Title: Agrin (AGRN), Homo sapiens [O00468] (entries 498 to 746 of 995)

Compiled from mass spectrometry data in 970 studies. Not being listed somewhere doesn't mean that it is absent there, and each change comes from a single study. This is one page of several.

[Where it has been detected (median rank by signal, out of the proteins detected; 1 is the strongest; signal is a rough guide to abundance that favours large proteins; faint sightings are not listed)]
* T-REx-293 cells	#5600 of 8900 (1 study)
* HEK293T cells	#5400 of 8200 (6 studies, 3700 to 6500)
* NCI-H1975 cells	#5500 of 7900 (1 study)

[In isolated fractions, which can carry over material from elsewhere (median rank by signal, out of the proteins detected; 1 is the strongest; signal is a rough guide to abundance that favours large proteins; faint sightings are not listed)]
* T-47D cells, extracellular vesicles	#1 of 690 (1 study)
* BxPC-3 cells, culture medium	#3 of 2600 (1 study)
* COLO 205 cells, culture medium	#3 of 2200 (1 study)
* AsPC-1 cells, culture medium	#3 of 1300 (1 study)
* HT-29 cells, culture medium	#4 of 2200 (1 study)
* HCC4011 cells, culture medium	#4 of 850 (1 study)
* MDA-MB-468 cells, culture medium	#7 of 2400 (1 study)
* HNSCC cell lines, culture medium	#8 of 3000 (1 study)
* hTERT-RPE1 cells, culture medium	#4 of 540 (1 study)
* PC-9 cells, culture medium	#2 of 110 (1 study)
* brain microvascular endothelial cells, extracellular vesicles (Homo sapiens with Escherichia coli)	#7 of 1200 (1 study)
* SW1573 cells, culture medium	#7 of 970 (1 study)
* colorectal cancer cell lines, culture medium	#15 of 4100 (1 study)
* COLO 205 cells, extracellular vesicles	#12 of 2100 (1 study)
* A431 cells, culture medium	#9 of 1100 (1 study)
* iPSC-derived astrocytes, culture medium	#17 of 3100 (1 study)
* MCF7 cells, extracellular vesicles	#14 of 2000 (5 studies, 5 to 97)
* cerebral cortex, microvessels	#25 of 6100 (1 study)
* HBEC34-KT cells, culture medium	#12 of 1400 (1 study)
* NCI-H358 cells in decellularized lung scaffold, extracellular matrix extract (Homo sapiens with Rattus norvegicus)	#18 of 3000 (1 study)
* HT-29 cells, extracellular vesicles	#16 of 2300 (1 study)
* HPDE H6c7 cells, culture medium	#8 of 510 (1 study)
* cerebral organoids, extracellular vesicles	#13 of 1300 (1 study)
* SK-OV-3 cells, extracellular vesicles	#13 of 1200 (1 study)
* PANC-1 cells, extracellular vesicles	#20 of 2500 (1 study)
* brain microvessels, microvessels	#17 of 1600 (1 study)
* HPDE cells, culture medium	#19 of 2000 (1 study)
* AGS cells, extracellular vesicles	#17 of 1400 (1 study)
* fibroblasts, culture medium	#14 of 970 (2 studies, 8 to 21)
* RPE-1 cells, culture medium	#11 of 410 (1 study)
* HCC4006 cells, culture medium	#16 of 850 (1 study)
* Capan-2 cells, culture medium	#13 of 560 (1 study)
* H3255 cells, culture medium	#16 of 840 (1 study)
* RL95-2 cells, extracellular vesicles	#21 of 1400 (1 study)
* PC-3 cells, extracellular vesicles	#26 of 2100 (2 studies, 17 to 36)
* glomerulus, extracellular matrix-enriched fraction	#20 of 1100 (1 study)
* PANC-1 cells, culture medium	#25 of 1600 (3 studies, 7 to 95)
* keratinocytes, culture medium	#24 of 1400 (2 studies, 9 to 40)
* medulloblastoma cell lines, extracellular vesicles	#9 of 180 (1 study)
* N/TERT keratinocytes, culture medium	#19 of 740 (1 study)
* Expi293F cells, extracellular vesicles	#38 of 2900 (1 study)
* SW480 cells, culture medium	#44 of 3700 (2 studies, 16 to 72)
* A549 cells, culture medium	#29 of 1400 (3 studies, 6 to 56)
* lung cancer cell lines, culture medium	#51 of 4100 (1 study)
* MDA-MB-231 cells, culture medium	#43 of 2700 (3 studies, 16 to 55)
* H2228 cells, culture medium	#31 of 1300 (1 study)
* AGS cells, extracellular vesicles (Homo sapiens with Helicobacter pylori)	#36 of 1600 (1 study)
* HCC4018 cells, culture medium	#35 of 1500 (1 study)
* pancreatic cancer cell lines, culture medium	#53 of 2900 (2 studies, 29 to 77)
* cancer-associated fibroblasts, culture medium	#46 of 2300 (2 studies, 46 to 47)
* MRC-5 cells, extracellular vesicles	#30 of 860 (2 studies, 14 to 45)
* bronchial epithelial cells, apical secretome	#25 of 500 (1 study)
* cardiac progenitor cells, extracellular vesicles	#35 of 960 (2 studies, 10 to 60)
* HEK293T cells, extracellular vesicles	#56 of 2300 (4 studies, 35 to 330)
* SW480 cells, extracellular vesicles	#52 of 2000 (1 study)
* HaCaT cells, culture medium	#39 of 1100 (3 studies, 17 to 78)
* breast fibroblasts, extracellular vesicles	#41 of 1100 (1 study)
* LS1034 cells, culture medium	#99 of 5700 (1 study)
* kidney tubulointerstitium, extracellular matrix-enriched fraction	#52 of 1500 (1 study)
* HEK293T cells, culture medium	#55 of 1600 (1 study)
* MDA-MB-231 cells, extracellular vesicles	#58 of 1500 (8 studies, middle half 40 to 110)
* MIA PaCa-2 cells, culture medium	#81 of 2500 (3 studies, 74 to 130)
* lung, insoluble fraction	#60 of 1400 (1 study)
* prefrontal cortex, extracellular matrix	#31 of 350 (1 study)
* nasal epithelial cells, mucus	#110 of 4000 (1 study)
* H522 cells, culture medium	#65 of 1300 (1 study)
* ASC52telo cells, extracellular vesicles	#110 of 3700 (1 study)
* bronchial epithelial cells, mucus	#120 of 4000 (1 study)
* colorectal cancer organoids, culture medium	#120 of 3700 (1 study)
* LoVo cells, extracellular vesicles	#92 of 2000 (1 study)
* AC16 cells, extracellular vesicles	#94 of 2000 (1 study)
* LNCaP cells, extracellular vesicles	#130 of 3800 (1 study)
* cerebellum, extracellular matrix	#42 of 390 (1 study)
* DiFi cells, extracellular nanoparticles	#79 of 1300 (1 study)
* hippocampus, extracellular matrix	#51 of 500 (1 study)
* pancreatic cancer cell lines, cell surface	#140 of 3600 (1 study)
* DiFi cells, supermeres	#80 of 1100 (2 studies, 80 to 81)
* glioblastoma cells, culture medium	#120 of 2300 (2 studies, 61 to 180)
* JEG-3 cells, extracellular vesicles	#100 of 1600 (1 study)
* lung scaffold, decellularized extracellular matrix	#55 of 480 (1 study)
* blood vessel organoids, secretome	#58 of 510 (1 study)
* U251 cells, culture medium	#37 of 200 (1 study)
* H1975 cells, culture medium	#80 of 920 (2 studies, 2 to 160)
* 16HBE14o- cells, extracellular vesicles	#76 of 830 (1 study)
* adipose-derived stem cells, culture medium	#71 of 700 (1 study)
* BxPC-3 cells, extracellular vesicles (Homo sapiens with Rattus norvegicus)	#84 of 960 (1 study)
* mesenchymal stem cells, culture medium	#85 of 950 (1 study)
* iPSC-derived cardiomyocytes, culture medium	#110 of 1500 (1 study)
* KM12L4a cells, culture medium	#150 of 2700 (1 study)
* iPSC-derived astrocytes, extracellular vesicles (Homo sapiens with JC polyomavirus)	#170 of 3600 (1 study)
* YTS-1 cells, extracellular vesicles	#58 of 410 (1 study)
* LN-18 cells, culture medium	#65 of 510 (1 study)
* JEG-3 cells, extracellular vesicles (Homo sapiens with Zika virus)	#120 of 1600 (1 study)
* amniotic fluid, depleted of abundant proteins (Homo sapiens with Human cytomegalovirus)	#92 of 960 (1 study)
* iPSC-derived astrocytes, extracellular vesicles	#180 of 3600 (1 study)
* mesenchymal stromal cells, extracellular vesicles	#140 of 2200 (1 study)
* placenta, extracellular matrix	#100 of 1100 (1 study)
* HS-5 cells, culture medium	#140 of 1900 (1 study)
* keratinocytes, integrin adhesion complexes	#120 of 1500 (1 study)
* virions (Zaire ebolavirus with Homo sapiens)	#180 of 3300 (1 study)
* HUVEC, culture medium	#180 of 3100 (1 study)
* RPE-1 cells, cell-derived extracellular matrix	#120 of 1200 (1 study)
* 1411H cells, culture medium	#110 of 990 (1 study)
* breast cancer cell lines, culture medium	#130 of 1500 (1 study)
* lung, extracellular vesicles	#150 of 1800 (1 study)
* T98G cells, culture medium	#76 of 450 (1 study)
* HepG2 cells, mitochondria	#150 of 1700 (1 study)
* U2OS cells, mitochondria	#170 of 2100 (1 study)
* HPDE6-C7 cells, cell-derived extracellular matrix	#87 of 570 (1 study)
* NCI-H358 tumoroids, extracellular matrix extract	#180 of 2500 (1 study)
* vascular smooth muscle cells, extracellular vesicles	#100 of 740 (1 study)
* LAPC-4 cells, extracellular vesicles	#290 of 5600 (1 study)
* urine, extracellular vesicles	#160 of 1700 (5 studies, 78 to 360)
* HEK293 cells, culture medium	#170 of 1900 (2 studies, 160 to 180)
* induced pluripotent stem cells, culture medium	#160 of 1600 (1 study)
* HepaRG cells, culture medium	#64 of 260 (1 study)
* H1650 cells, culture medium	#110 of 730 (1 study)
* brain, extracellular matrix	#140 of 1200 (1 study)
* T24 cells, extracellular matrix	#120 of 880 (1 study)
* N/TERT keratinocytes, cell surface	#220 of 2800 (1 study)
* pancreatic cells, culture medium	#81 of 370 (1 study)
* HUVEC, extracellular vesicles (Homo sapiens with Zika virus)	#110 of 660 (1 study)
* lung, extracellular matrix	#77 of 320 (1 study)
* cerebrospinal fluid, extracellular vesicles	#160 of 1300 (1 study)
* Caco-2 cells, extracellular vesicles	#190 of 1700 (1 study)
* kidney organoids, extracellular matrix	#280 of 3500 (1 study)
* SUIT-2 cells, culture medium	#210 of 1900 (1 study)
* pancreatic ductal adenocarcinoma cells, secretome	#270 of 3100 (1 study)
* bone marrow mesenchymal stem cells, culture medium	#140 of 870 (1 study)
* brain microvascular endothelial cells, culture medium	#200 of 1700 (1 study)
* glioblastoma cells, mitochondria-associated membranes	#440 of 7500 (1 study)
* 3D bone model, culture medium	#240 of 2300 (1 study)
* kidney organoids, cell surface	#96 of 350 (1 study)
* glioma cells, extracellular vesicles	#160 of 980 (1 study)
* glomerulus, cellular fraction	#260 of 2300 (1 study)
* UM-UC-3 cells, extracellular matrix	#140 of 650 (1 study)
* LoVo cells, culture medium	#260 of 2100 (1 study)
* WI-26 fibroblasts, culture medium	#250 of 2000 (1 study)
* kidney tubulointerstitium, cellular fraction	#250 of 2000 (1 study)
* endothelial cells, extracellular vesicles	#190 of 1100 (1 study)
* HCT116 cells, extracellular vesicles	#150 of 630 (1 study)
* omentum, extracellular matrix	#170 of 730 (1 study)
* Caco-2 cells, culture medium	#280 of 2100 (2 studies, 140 to 430)
* myotubes, culture medium	#310 of 2500 (1 study)
* ascites, extracellular vesicles	#250 of 1600 (2 studies, 110 to 390)
* metastatic melanoma tissue, extracellular vesicles	#490 of 6000 (1 study)
* cerebrospinal fluid, depleted of abundant proteins	#180 of 750 (3 studies, 170 to 260)
* iPSC-derived cardiac fibroblast matrix, decellularized extracellular matrix	#510 of 5700 (1 study)
* endometrial stromal cells, culture medium	#170 of 620 (1 study)
* brain microvascular endothelial cells, extracellular vesicles	#270 of 1500 (3 studies, 10 to 750)
* lung fibroblasts, extracellular matrix	#200 of 850 (1 study)
* OMM2.5 cells, extracellular vesicles	#280 of 1600 (1 study)
* cerebral cortex, insoluble fraction	#250 of 1200 (1 study)
* RKO cells, culture medium	#340 of 2200 (1 study)
* amniotic epithelial cells, culture medium	#220 of 890 (1 study)
* MCF10A cells, extracellular vesicles	#290 of 1500 (2 studies, 120 to 470)
* A549 cells, early endosomes (Homo sapiens with Influenza A virus)	#660 of 7400 (1 study)
* MHCC97L cells, extracellular vesicles	#300 of 1500 (1 study)
* PANC-1 cells, cell surface	#300 of 1400 (1 study)
* amniotic fluid, extracellular vesicles	#460 of 3400 (3 studies, 350 to 520)
* BxPC-3 cells, extracellular vesicles	#480 of 3600 (2 studies, 47 to 920)
* kidney organoids, cellular fraction	#520 of 4100 (1 study)
* stem cells from human exfoliated deciduous teeth, culture medium	#380 of 2100 (1 study)
* iPSC-derived cortical neurons, insoluble fraction	#470 of 3200 (1 study)
* placental mesenchymal stromal cells, extracellular vesicles	#260 of 880 (1 study)
* MHCCLM3 cells, extracellular vesicles	#330 of 1500 (1 study)
* C91/PL cells, virions (Homo sapiens with Human T-lymphotropic virus 1)	#410 of 2100 (1 study)
* cerebrospinal fluid, bead-enriched fraction	#350 of 1500 (1 study)
* angular gyrus, sarkosyl-insoluble fraction	#830 of 7500 (1 study)
* blood plasma, depleted of abundant proteins	#500 of 2600 (2 studies, 360 to 640)
* MHCC97L cells, culture medium	#320 of 1100 (1 study)
* dental pulp stem cells, culture medium	#470 of 2300 (1 study)
* HEK293T cells, lysosomes	#530 of 2700 (1 study)
* Man-13 embryonic stem cells, culture medium	#490 of 2300 (1 study)
* bone marrow mesenchymal stromal cells, culture medium	#450 of 1900 (1 study)
* seminal plasma, extracellular vesicles	#510 of 2200 (1 study)
* adipocytes, culture medium	#440 of 1600 (1 study)
* MOLM-14 cells, extracellular vesicles	#620 of 2800 (1 study)
* white matter, extracellular vesicles	#750 of 3500 (1 study)
* HCT116 cells, mitochondria	#660 of 2700 (1 study)
* pancreatic stellate cells, culture medium	#620 of 2100 (1 study)
* A549 cells, late endosomes (Homo sapiens with Influenza A virus)	#1200 of 7200 (1 study)
* Huh7 cells, cytoplasm	#1100 of 5700 (1 study)
* pancreatic cancer cell lines, nucleus	#820 of 2800 (1 study)
* engineered vascular tissue, ECM-enriched extract (guanidine)	#1600 of 7800 (1 study)
* PC-3 cells, membranes	#1300 of 4600 (1 study)
* fibroblasts, organelles (Homo sapiens with Murine respirovirus)	#1900 of 6700 (1 study)

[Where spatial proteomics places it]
* endoplasmic reticulum (UniProt gives secreted and extracellular space)	MRC-5 cells, HEK293 cells, THP-1 cells, CFBE41o- cells, A549 cells

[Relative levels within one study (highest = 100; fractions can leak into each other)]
* endometrium cancer cell lines 100, thyroid cancer cells 98, esophagus cancer cell lines 89, biliary tract cancer cell lines 88, down to haematopoietic and lymphoid cancer cell lines 16
* HCC70 cells 100, HCC1569 cells 92, HCC1937 cells 65, HCC1187 cells 59, down to LCC2 cells 38
* CAL-51 cells 100, T47D cells 72, MDA-MB-157 cells 70, BT-20 cells 69, down to HCC1419 cells 37
* induced pluripotent stem cells 100, embryoid bodies 52, foreskin fibroblasts 40
* HT-29 cells 100, induced pluripotent stem cells 50, RKO cells 8
* embryoid bodies 100, embryonic stem cells 72, foreskin fibroblasts 47
* embryonic stem cells 100, embryoid bodies 66, foreskin fibroblasts 49
* Caki-2 cells 100, ACHN cells 53, A-498 cells 38, Caki-1 cells 23
* SK-MEL-3 cells 100, RPMI-7951 cells 93, G-361 cells 42, SH-4 cells 25, down to SK-MEL-1 cells 19
* SUP-B15 cells 100, CCRF-SB cells 48, COG-LL-356h cells 46, KARPAS-45 cells 38, down to 380 cells 5
* MDA-MB-453 cells extracellular vesicles 100, ZR-75 cells extracellular vesicles 54, MDA-MB-231 cells extracellular vesicles 35, MCF7 cells extracellular vesicles 24
* SU.86.86 cells 100, KYSE-270 cells 69, COR-L24 cells 12, TT cells 1
* fractions of trophectoderm stem cells: extracellular vesicles 100, nanovesicles 24, whole 15
* CAL-33 cells 100, SK-N-AS cells 14, HEK293T cells 10, Jurkat cells 2
* pelvis 100, skull 79, vertebra 47
* U2OS cells 100, RPE1 cells 78, HEK293T cells 17, HCT116 cells 12
* HuH-6 cells 100, SNU-182 cells 49, HepG2 cells 42, PLC/PRF/5 cells 27, down to HuH-1 cells 5
* A431 cells 100, BLM cells 75, SK-MEL-147 cells 64, LPS141 cells 40, down to SK-MEL-2 cells 13
* Panc 10.05 cells 100, HPAC cells 97, SW1990 cells 83, PANC-1 cells 18, down to MIA PaCa-2 cells 2
* Huh-6 cells 100, SNU-182 cells 48, HepG2 cells 42, PLC/PRF/5 cells 27, down to HuH-1 cells 5
* NCI-H1975 cells culture medium 100, NCI-H1437 cells culture medium 48, NCI-H23 cells culture medium 7
* KURAMOCHI cells 100, NIH:OVCAR-3 cells 63, OVSAHO cells 39, IGROV1 cells 30, down to ES-2 cells 10
* fractions of neural stem cells: nucleus 100, whole 31, cytosol 26
* fractions of DiFi cells: non-vesicular fraction 100, heavy extracellular vesicles 41, extracellular vesicles 5
* K562 cells 100, NOMO-1 cells 46, MOLM-16 cells 40
* fractions of HEK293T cells: REEP5-positive ER membrane vesicles 100, microsomes 41, whole 17
* fractions of MDA-MB-231 cells: large extracellular vesicles 100, small extracellular vesicles 38, motile vesicles 2, blebbisomes 1

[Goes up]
* 6 Gy irradiation (48 h) vs untreated, in PBRM1 knockout cells — human 1BR3-hTERT immortalized fibroblasts — 2.1× (n=2)
* long-term zinc treatment vs untreated — human 22Rv1 prostate cancer cells — 4.8× (n=3)
* vemurafenib (24 h) vs untreated — human A375 melanoma cells — 1.5× (n=3)
* dexamethasone (1 µM, 48 h) vs untreated — human A549 lung adenocarcinoma cells — 1.9× (n=4)
* TGS1 knockdown vs control shRNA — human acute myeloid leukaemia cells — 1.6× (n=3)
* osteogenic induction for 14 days vs growth medium (day 0), mock control cells — human ASC/TERT1 adipose-derived mesenchymal stem cells carrying an empty vector — 1.9× (n=3)
* 100 µM paraquat (24 h) vs untreated — primary human brain microvascular endothelial cells expanded in culture — 1.7× (n=3)
* 3D culture vs 2D culture — human C3A hepatocellular carcinoma cells — 5.3× (n=3)
* ancestral SARS-CoV-2 (7 days) vs not infected — human Calu-3 lung adenocarcinoma cells — 1.3× (n=3)
* alpha variant SARS-CoV-2 (7 days) vs not infected — human Calu-3 lung adenocarcinoma cells — 1.5× (n=3)
* day 25 vs day 0 of differentiation — human cerebral organoids derived from stem cells — 1.5× (n=4)
* day 43 vs day 0 of differentiation — human cerebral organoids derived from stem cells — 1.7× (n=4)
* day 70 vs day 0 of differentiation — human cerebral organoids derived from stem cells — 1.7× (n=4)
* day 120 vs day 0 of differentiation — human cerebral organoids derived from stem cells — 1.9× (n=4)
* colon tumour vs non-tumour mucosa — extracellular vesicles isolated from the interstitium of human colon tissue — 2.8× (n=10)
* doxycycline-induced anti-PRSS35 shRNA vs anti-PRSS35 shRNA without doxycycline (DMSO) — extracellular matrix purified from cultured human dermal fibroblasts with inducible shRNA, treated with sorbitol — 4.3× (n=3)
* embryoid body differentiation vs undifferentiated stem cells — embryoid bodies differentiated from human H9 embryonic stem cells vs human H9 embryonic stem cells — 1.4× (n=3)
* UVA irradiation (7 days) vs unirradiated — primary normal human epidermal keratinocytes (NHEK) expanded in culture — quantified only in UVA 7 d (n=3)
* invasive carcinoma vs FOXJ1-negative epithelium — laser-microdissected epithelial cells from human fallopian tube lesions and high-grade serous carcinoma — 1.8× (n=6)
* Sendai virus (8 h) vs uninfected — human fibroblast cells — 1.3× (n=2)
* HSV-1 infection 36 h vs 0 h — human gingival fibroblasts cultured in vitro — 2.1× (n=3)
* HSV-1 infection 48 h vs 0 h — human gingival fibroblasts cultured in vitro — 2× (n=3)
* HSV-1 infection 72 h vs 0 h — human gingival fibroblasts cultured in vitro — 2.5× (n=3)
* chloroquine vs untreated — human Hap1 cells — 1.9× (n=2)
* auxin-induced UPF1 depletion (6 h) vs DMSO — human HCT116 cells with auxin-inducible degron-tagged UPF1 — 1.8× (n=4)
* auxin-induced UPF1 depletion (12 h) vs DMSO — human HCT116 cells with auxin-inducible degron-tagged UPF1 — 2.3× (n=3)
* auxin-induced UPF1 depletion (15 h) vs DMSO — human HCT116 cells with auxin-inducible degron-tagged UPF1 — 2.2× (n=5)
* auxin-induced UPF1 depletion (18 h) vs DMSO — human HCT116 cells with auxin-inducible degron-tagged UPF1 — 2.4× (n=5)
* auxin-induced UPF1 depletion (24 h) vs DMSO — human HCT116 cells with auxin-inducible degron-tagged UPF1 — 2.6× (n=4)
* chronic heat stress 39 °C for 4 days vs 37 °C, wild type — human HEK293T cells — 1.7× (n=3)
* cPDS vs untreated — human HEK293T cells — 19× (n=5)